Title: CDH13 Cadherin 13 in Felis catus [M3W235]

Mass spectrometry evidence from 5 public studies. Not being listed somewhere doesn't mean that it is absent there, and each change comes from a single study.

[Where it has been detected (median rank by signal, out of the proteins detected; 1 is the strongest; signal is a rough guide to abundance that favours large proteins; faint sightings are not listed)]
* urine: rank 36 of 200 (1 study)
* blood serum: rank 320 of 1600 (1 study)
* heart: rank 240 of 530 (1 study)
* skeletal muscle: rank 540 of 2100 (1 study)
* connective tissue: rank 510 of 1800 (1 study)
* renal medulla: rank 1300 of 2400 (1 study)
* renal cortex: rank 1600 of 2600 (1 study)